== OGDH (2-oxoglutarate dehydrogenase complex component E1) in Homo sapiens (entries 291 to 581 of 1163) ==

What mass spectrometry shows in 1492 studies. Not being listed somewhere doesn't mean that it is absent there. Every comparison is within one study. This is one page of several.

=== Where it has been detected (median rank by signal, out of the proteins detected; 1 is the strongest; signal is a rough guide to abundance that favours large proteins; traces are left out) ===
• NUGC-4 cells; no. 410 of 2300 (1 study)
• KMS-34 cells; no. 580 of 4700 (1 study)
• placenta; no. 340 of 1600 (3 studies, 240 to 440)
• iPSC-derived microglia; no. 590 of 4800 (4 studies, 370 to 620)
• AGS cells; no. 620 of 5300 (3 studies, 460 to 1000)
• A549 cells (Homo sapiens with Human adenovirus C serotype 5); no. 640 of 5600 (1 study)
• mitral valve; no. 370 of 1900 (2 studies, 290 to 450)
• liver spheroids; no. 520 of 3700 (2 studies, 400 to 640)
• pancreatic islets; no. 590 of 4700 (3 studies, 320 to 690)
• Capan-2 cells; no. 520 of 3700 (2 studies, 320 to 730)
• iPSC-derived neurons; no. 710 of 6800 (6 studies, 330 to 1300)
• MM6 cells; no. 660 of 5900 (1 study)
• SW480 cells; no. 720 of 6900 (7 studies, 530 to 830)
• vertebra; no. 660 of 5700 (1 study)
• pancreatic tumor; no. 760 of 7600 (3 studies, 390 to 980)
• cholangiocytes; no. 760 of 7500 (1 study)
• breast; no. 450 of 2600 (5 studies, 300 to 850)
• UM-UC-3 cells; no. 560 of 4100 (2 studies, 490 to 640)
• JeKo-1 cells; no. 650 of 5500 (1 study)
• monocyte-derived macrophages; no. 550 of 3900 (10 studies, middle half 440 to 770)
• tumor; no. 700 of 6200 (1 study)
• Huh7 cells (Homo sapiens with MERS coronavirus); no. 730 of 6900 (1 study)
• T24 cells; no. 670 of 5700 (3 studies, 510 to 1500)
• Calu-3 cells (Homo sapiens with Severe acute respiratory syndrome coronavirus 2); no. 760 of 7400 (4 studies, 620 to 1300)
• middle temporal gyrus; no. 510 of 3200 (1 study)
• OV231 cells; no. 750 of 7200 (1 study)
• adrenal gland; no. 710 of 6300 (3 studies, 480 to 880)
• SUM159PT cells; no. 670 of 5600 (6 studies, 400 to 3600)
• mesenchymal stem cells; no. 620 of 4800 (4 studies, 500 to 1200)
• cancer cell lines; no. 750 of 6900 (2 studies, 620 to 880)
• granulosa cells; no. 570 of 4000 (4 studies, 210 to 920)
• brain; no. 590 of 4300 (6 studies, 160 to 1300)
• vertebra bone marrow; no. 660 of 5400 (1 study)
• ABC-1 cells; no. 520 of 3300 (1 study)
• aortic smooth muscle cells; no. 660 of 5300 (1 study)
• MFM223 and MDA-MB-231 cells; no. 750 of 6900 (1 study)
• tumor-associated macrophages; no. 620 of 4700 (2 studies, 600 to 640)
• liver; no. 620 of 4700 (21 studies, middle half 410 to 800)
• MCF10A cells; no. 610 of 4500 (10 studies, middle half 520 to 780)
• 3D bone model; no. 530 of 3300 (1 study)
• AMO-1 cells; no. 660 of 5300 (1 study)
• H1688 cells; no. 430 of 2200 (1 study)
• AML blasts; no. 700 of 5800 (2 studies, 420 to 980)
• pancreatic ductal adenocarcinoma xenograft (Homo sapiens with Mus musculus); no. 480 of 2800 (1 study)
• A673 cells; no. 710 of 5900 (2 studies, 470 to 940)
• pelvis bone marrow; no. 680 of 5500 (1 study)
• skin; no. 540 of 3400 (10 studies, middle half 450 to 640)
• A549 cells (Homo sapiens with Influenza A virus); no. 780 of 7100 (4 studies, 620 to 1500)
• parietal cortex; no. 560 of 3700 (1 study)
• MKN45 cells; no. 460 of 2400 (1 study)
• HaCaT cells; no. 530 of 3200 (8 studies, middle half 490 to 870)
• gingival fibroblasts (Homo sapiens with Human alphaherpesvirus 1); no. 670 of 5200 (1 study)
• ovarian carcinoma; no. 620 of 4400 (1 study)
• BT-474 cells; no. 710 of 5800 (4 studies, 170 to 1100)
• NALM-6 cells; no. 840 of 8100 (1 study)
• SaOS-2 cells; no. 780 of 7000 (1 study)
• SK-BR-3 cells; no. 700 of 5600 (3 studies, 240 to 2000)
• 22Rv1 cells; no. 670 of 5100 (9 studies, middle half 510 to 880)
• RMG-1 cells; no. 480 of 2500 (1 study)
• KBM-7 cells; no. 820 of 7500 (1 study)
• Mono-Mac-6 cells; no. 740 of 6000 (1 study)
• PSN1 cells; no. 900 of 8900 (1 study)
• SW620 cells; no. 770 of 6500 (5 studies, 650 to 1300)
• mammary xenograft tumor (Homo sapiens with Mus musculus); no. 860 of 8100 (1 study)
• PC-3 cells; no. 730 of 5800 (10 studies, middle half 530 to 880)
• white matter; no. 490 of 2600 (5 studies, 200 to 850)
• patient-derived glioblastoma cells; no. 610 of 4100 (1 study)
• hCMEC/D3 cells; no. 710 of 5500 (2 studies, 430 to 1000)
• CD4+ T cells; no. 690 of 5200 (4 studies, 420 to 970)
• lung; no. 530 of 3100 (9 studies, middle half 440 to 690)
• skull; no. 630 of 4200 (2 studies, 600 to 650)
• small airway; no. 500 of 2600 (1 study)
• BT-20 cells; no. 750 of 6000 (2 studies, 280 to 1200)
• CD8+ T cells; no. 470 of 2400 (4 studies, 410 to 640)
• embryoid bodies; no. 820 of 7200 (1 study)
• DAOY cells; no. 750 of 5900 (2 studies, 680 to 810)
• SD-1 cells; no. 730 of 5700 (1 study)
• HFFF2 cells; no. 800 of 6700 (1 study)
• luminal progenitor cells; no. 750 of 5800 (1 study)
• HFFF-TERT fibroblasts; no. 810 of 6900 (2 studies, 730 to 890)
• GP2d cells; no. 770 of 6200 (1 study)
• MCF7-TR cells; no. 550 of 3100 (1 study)
• NB4 cells; no. 690 of 4900 (2 studies, 500 to 870)
• H1299 cells; no. 840 of 7300 (3 studies, 700 to 970)
• 1321N1 cells; no. 1000 of 11000 (1 study)
• SW1990 cells; no. 830 of 7000 (1 study)
• skin-derived mast cells; no. 630 of 4100 (1 study)
• H441 cells; no. 870 of 7600 (3 studies, 770 to 1900)
• T47D cells; no. 650 of 4300 (8 studies, middle half 490 to 980)
• ME-1 cells; no. 760 of 5800 (1 study)
• HFFF-TERT fibroblasts (Homo sapiens with Vaccinia virus); no. 830 of 6900 (2 studies, 770 to 900)
• monocyte-derived mature dendritic cells (Homo sapiens with Human alphaherpesvirus 2); no. 620 of 3900 (1 study)
• MDA-MB-231 cells; no. 670 of 4500 (37 studies, middle half 470 to 900)
• D283 Med cells; no. 980 of 9600 (1 study)
• sputum; no. 510 of 2600 (1 study)
• primary hepatocytes; no. 700 of 4900 (3 studies, 580 to 1100)
• OE33 cells; no. 680 of 4600 (2 studies, 520 to 840)
• B cells; no. 540 of 2900 (3 studies, 430 to 990)
• meningioma; no. 410 of 1600 (2 studies, 340 to 470)
• N/TERT keratinocytes; no. 700 of 4700 (1 study)
• Calu-3 cells; no. 880 of 7400 (2 studies, 430 to 1300)
• liver metastasis; no. 860 of 7000 (1 study)
• stem cell-derived cerebral organoids; no. 770 of 5600 (1 study)
• T cells; no. 630 of 3700 (7 studies, 390 to 1400)
• MD55A3 cells; no. 900 of 7700 (1 study)
• LNCaP AI cells; no. 850 of 6700 (1 study)
• 451Lu cells; no. 650 of 4000 (1 study)
• OSU-CLL cells; no. 300 of 840 (1 study)
• ileal surface epithelium; no. 340 of 1100 (1 study)
• colon organoids; no. 600 of 3300 (3 studies, 250 to 1100)
• OMM2.3 cells; no. 600 of 3300 (1 study)
• Burkitt lymphoma tumor; no. 730 of 4900 (1 study)
• HFF cells infected with parasites (Toxoplasma gondii with Homo sapiens); no. 660 of 4000 (1 study)
• hTERT RPE-1 cells; no. 880 of 7100 (3 studies, 500 to 2100)
• HPAC cells; no. 680 of 4300 (2 studies, 510 to 850)
• bone marrow mesenchymal stem cells; no. 780 of 5500 (2 studies, 680 to 870)
• naive B cells; no. 600 of 3300 (2 studies, 580 to 620)
• epidermal keratinocytes; no. 570 of 2900 (3 studies, 190 to 900)
• HepaRG cells; no. 490 of 2200 (3 studies, 450 to 530)
• activated CD4+ T cells; no. 620 of 3400 (1 study)
• lung alveoli; no. 440 of 1700 (1 study)
• Panc-1 cells; no. 790 of 5600 (8 studies, middle half 650 to 950)
• high-grade glioma; no. 620 of 3500 (2 studies, 360 to 880)
• induced pluripotent stem cells; no. 890 of 7000 (20 studies, middle half 720 to 1200)
• alveolar type 2 epithelial cells; no. 540 of 2600 (1 study)
• HBEC3-KT cells; no. 730 of 4600 (1 study)
• foreskin fibroblasts; no. 580 of 3000 (3 studies, 510 to 950)
• SK-MEL-239 cells; no. 730 of 4700 (1 study)
• endometrium; no. 670 of 4000 (1 study)
• U251 cells; no. 800 of 5400 (3 studies, 760 to 1000)
• HEK293T cells (Homo sapiens with Severe acute respiratory syndrome coronavirus 2); no. 780 of 5200 (1 study)
• colorectal cancer organoids; no. 740 of 4600 (4 studies, 570 to 1400)
• midbrain organoids; no. 720 of 4400 (2 studies, 490 to 940)
• SET-2 cells; no. 840 of 5900 (1 study)
• iPSC-derived neuronal cells; no. 950 of 7600 (1 study)
• H4 neuroglioma cells; no. 640 of 3500 (1 study)
• LX-2 cells; no. 940 of 7300 (2 studies, 520 to 1300)
• SK-N-BE(2) cells; no. 890 of 6600 (2 studies, 770 to 1000)
• MEL202 R625G-DEG cells; no. 980 of 7900 (1 study)
• cancer-associated fibroblasts; no. 900 of 6700 (2 studies, 780 to 1000)
• A-498 cells; no. 950 of 7400 (1 study)
• hepatocytes; no. 660 of 3500 (7 studies, 440 to 1500)
• mature monocyte-derived dendritic cells; no. 680 of 3800 (1 study)
• prostate cancer organoids; no. 930 of 7100 (1 study)
• MelJuSo cells; no. 790 of 5000 (2 studies, 760 to 820)
• occipital cortex; no. 690 of 3800 (1 study)
• monocyte-derived mature dendritic cells (Homo sapiens with Human alphaherpesvirus 1); no. 700 of 3900 (1 study)
• Panc 10.05 cells; no. 820 of 5500 (1 study)
• terminal ileum; no. 440 of 1500 (1 study)
• Hep3B2.1-7 cells; no. 910 of 6600 (1 study)
• umbilical cord blood; no. 530 of 2200 (1 study)
• mobilized peripheral blood CD34+ cells; no. 1000 of 8300 (1 study)
• jejunal enteroids; no. 920 of 6700 (1 study)
• NB1 cells; no. 1000 of 8300 (2 studies, 590 to 1500)
• Hs 766T cells; no. 590 of 2700 (1 study)
• NCI-H2030 cells; no. 850 of 5600 (2 studies, 660 to 1000)
• pancreatic cancer cells; no. 900 of 6300 (3 studies, 650 to 1100)
• carotid artery; no. 530 of 2200 (1 study)
• bone marrow mesenchymal stromal cells; no. 790 of 4800 (2 studies, 610 to 960)
• trophoblast stem cells; no. 820 of 5200 (2 studies, 350 to 1300)
• UMRC-2 cells; no. 560 of 2400 (1 study)
• PNT1A cells; no. 830 of 5300 (1 study)
• Patu-T cells; no. 600 of 2800 (1 study)
• microglia; no. 970 of 7200 (1 study)
• dental pulp stem cells; no. 750 of 4400 (1 study)
• dermal fibroblasts; no. 840 of 5300 (10 studies, middle half 690 to 1200)
• monocyte-derived mature dendritic cells; no. 720 of 3900 (1 study)
• MCF-7 cells; no. 780 of 4600 (31 studies, middle half 480 to 1100)
• esophagus; no. 670 of 3400 (5 studies, 280 to 950)
• melanoma; no. 980 of 7300 (3 studies, 470 to 2200)
• THP-1 macrophages (Homo sapiens with Vaccinia virus); no. 980 of 7200 (1 study)
• SK-N-BE(2) cells (Homo sapiens with Human alphaherpesvirus 3); no. 870 of 5600 (1 study)
• skin fibroblasts; no. 730 of 3900 (8 studies, middle half 610 to 1100)
• mammary epithelial and breast cancer cell lines; no. 770 of 4300 (1 study)
• articular chondrocytes; no. 1000 of 7200 (1 study)
• cerebral organoids; no. 860 of 5400 (9 studies, middle half 700 to 1100)
• colorectal adenoma; no. 850 of 5200 (2 studies, 840 to 860)
• breast tumor; no. 750 of 4100 (7 studies, 570 to 1100)
• coronary artery smooth muscle cells; no. 710 of 3600 (2 studies, 680 to 730)
• mammary gland; no. 360 of 950 (1 study)
• iPS cells; no. 690 of 3400 (5 studies, 520 to 1600)
• SUIT-2.028 cells; no. 500 of 1700 (1 study)
• iPSC-derived podocytes; no. 690 of 3400 (1 study)
• Huh1 cells; no. 910 of 5900 (2 studies, 400 to 1400)
• cartilage chondrocytes; no. 660 of 3100 (1 study)
• EGI-1 cells; no. 910 of 5800 (1 study)
• Huh7 cells (Homo sapiens with SARS coronavirus); no. 970 of 6500 (1 study)
• alveoli; no. 450 of 1400 (1 study)
• glioblastoma; no. 710 of 3400 (8 studies, middle half 580 to 890)
• temporal lobe; no. 740 of 3800 (1 study)
• dermal microvascular endothelial cells; no. 990 of 6700 (2 studies, 530 to 1400)
• dentate gyrus; no. 840 of 4900 (1 study)
• 293T cells (Homo sapiens with Severe acute respiratory syndrome coronavirus 2); no. 1100 of 7600 (1 study)
• HepG2 cells; no. 930 of 5800 (21 studies, middle half 820 to 1500)
• mature monocyte-derived dendritic cells (Homo sapiens with human herpesvirus 1); no. 750 of 3800 (1 study)
• CuFi-5 cells; no. 740 of 3700 (1 study)
• embryonic stem cells; no. 1000 of 7100 (6 studies, 630 to 1300)
• A549 cells; no. 970 of 6300 (28 studies, middle half 570 to 1400)
• PL-21 cells; no. 930 of 5700 (1 study)
• NCI-H23 cells; no. 900 of 5400 (2 studies, 330 to 1500)
• 1BR3-hTERT cells; no. 1100 of 7400 (1 study)
• stem cell-derived islets; no. 840 of 4700 (1 study)
• dorsolateral prefrontal cortex; no. 660 of 2800 (1 study)
• triple-negative breast cancer cells; no. 590 of 2300 (1 study)
• hippocampal graft (Homo sapiens with Mus musculus); no. 1100 of 7600 (1 study)
• gastric tumor tissue immune cells; no. 500 of 1600 (1 study)
• differentiated neurons; no. 710 of 3200 (1 study)
• U2OS cells; no. 880 of 5000 (19 studies, middle half 670 to 1300)
• MCF7 and T47D cells; no. 1100 of 7400 (1 study)
• colon; no. 820 of 4300 (9 studies, middle half 360 to 850)
• AC16 cells; no. 1000 of 6500 (2 studies, 780 to 1200)
• iPSC-derived astrocytes (Homo sapiens with JC polyomavirus); no. 1100 of 7600 (1 study)
• HFE cells; no. 510 of 1700 (1 study)
• endothelial colony forming cells; no. 1100 of 8300 (1 study)
• KG-1 cells; no. 980 of 6000 (1 study)
• DKFZ-BT40 cells; no. 950 of 5600 (1 study)
• Caco-2 cells (Homo sapiens with Severe acute respiratory syndrome coronavirus 2); no. 900 of 5100 (4 studies, 510 to 1000)
• HAP1 cells; no. 1100 of 7100 (11 studies, middle half 930 to 1200)
• bone marrow stromal stem cells; no. 770 of 3700 (1 study)
• NCI-H1568 cells; no. 1100 of 7200 (1 study)
• adipose-derived stem cells; no. 710 of 3100 (1 study)
• KG-1a cells; no. 990 of 6000 (1 study)
• PC-3 and PC-3M cells; no. 660 of 2600 (1 study)
• differentiated neural progenitor cells; no. 980 of 5900 (1 study)
• HCA2 fibroblasts; no. 570 of 2000 (1 study)
• amnion; no. 590 of 2100 (1 study)
• platelets; no. 740 of 3300 (6 studies, 450 to 1500)
• amniotic fluid cells; no. 670 of 2700 (1 study)
• THP-1 macrophages; no. 890 of 4800 (9 studies, middle half 660 to 1100)
• monocytes; no. 690 of 2900 (4 studies, 400 to 790)
• C3A cells; no. 760 of 3400 (1 study)
• low-density neutrophils; no. 740 of 3200 (1 study)
• brainstem; no. 820 of 4000 (1 study)
• tonsil; no. 780 of 3600 (2 studies, 720 to 830)
• podocytes; no. 670 of 2700 (2 studies, 480 to 850)
• pancreatic stellate cells; no. 680 of 2800 (2 studies, 650 to 710)
• Huh7 cells; no. 1100 of 7200 (11 studies, middle half 760 to 1700)
• iPSC-derived cortical neurons; no. 960 of 5500 (2 studies, 240 to 1700)
• astrocytes; no. 830 of 4000 (3 studies, 410 to 920)
• BxPC-3 cells; no. 760 of 3300 (3 studies, 760 to 890)
• NCI-H838 cells; no. 740 of 3100 (1 study)
• lung airway cells; no. 510 of 1500 (1 study)
• SCC-25 cells; no. 750 of 3300 (1 study)
• LS174T cells; no. 910 of 4700 (2 studies, 900 to 920)
• oral squamous cell carcinoma; no. 900 of 4600 (1 study)
• U937 cells; no. 970 of 5400 (6 studies, 350 to 1500)
• Ramos cells; no. 890 of 4500 (5 studies, 760 to 1400)
• blood platelets; no. 680 of 2600 (4 studies, 300 to 1100)
• A549 cells (Homo sapiens with Severe acute respiratory syndrome coronavirus 2); no. 850 of 4100 (4 studies, 410 to 1200)
• hepatocyte spheroids; no. 760 of 3200 (3 studies, 570 to 810)
• Caco-2 cells; no. 930 of 4900 (6 studies, 600 to 2100)
• thymus; no. 740 of 3100 (1 study)
• epidermis; no. 640 of 2200 (2 studies, 530 to 750)
• AML cells; no. 1000 of 5800 (4 studies, 500 to 2100)
• EOL-1 cells; no. 1000 of 5900 (1 study)
• LGG275 astrocytoma cells; no. 980 of 5300 (1 study)
• OCI-AML2 cells; no. 980 of 5200 (2 studies, 740 to 1200)
• H226 cells; no. 760 of 3100 (1 study)
• HUVEC; no. 1100 of 6000 (7 studies, 270 to 2100)
• SiHa cells (Homo sapiens with Human papillomavirus type 16); no. 850 of 3900 (1 study)
• OCI-AML5 cells; no. 1000 of 5900 (1 study)
• A549 cells (Homo sapiens with Influenza B virus); no. 990 of 5300 (1 study)
• CaOV3 cells; no. 970 of 5000 (1 study)
• Mast97 cells; no. 1300 of 8700 (1 study)
• neural stem cells; no. 1300 of 8400 (2 studies, 920 to 1600)
• pancreatic cancer cell lines; no. 810 of 3500 (1 study)
• skin organoid epidermis; no. 1200 of 7100 (1 study)
• A431/CCKBR cells; no. 820 of 3500 (1 study)
• SK-MEL-28 cells; no. 1200 of 7000 (2 studies, 1000 to 1300)
• HFF-1 cells; no. 940 of 4700 (4 studies, 680 to 1600)
• leukemic stem/progenitor cells; no. 1200 of 7800 (1 study)
• MDA-MB-415 cells; no. 880 of 4000 (1 study)
• LM2 cells; no. 1200 of 7400 (1 study)
• HPAF-II cells; no. 720 of 2700 (3 studies, 460 to 820)
• SIG-M5 cells; no. 1100 of 5800 (1 study)
• olfactory bulb; no. 760 of 3000 (2 studies, 360 to 1200)
• NCM460 cells; no. 510 of 1300 (1 study)
• H460 cells; no. 960 of 4800 (2 studies, 850 to 1100)
• glomerulus; no. 600 of 1900 (3 studies, 370 to 600)
• neuroepithelial stem cells; no. 800 of 3200 (1 study)
• JHOC-5 cells; no. 1200 of 6900 (2 studies, 1000 to 1300)
• prostate cancer cells; no. 940 of 4500 (4 studies, 520 to 1100)
• cultured adipocytes; no. 1100 of 6000 (1 study)
• MM.1S cells; no. 1100 of 5600 (8 studies, middle half 720 to 1200)
• KGN cells; no. 900 of 4100 (3 studies, 460 to 980)
• KCNR cells; no. 1300 of 8700 (1 study)
• 2102Ep cells; no. 800 of 3200 (1 study)
• intervertebral disc; no. 530 of 1400 (1 study)
• brainstem organoids; no. 780 of 3000 (1 study)
• RPTEC/TERT1 cells; no. 900 of 4000 (1 study)
• OECM-1 cells; no. 1200 of 6700 (1 study)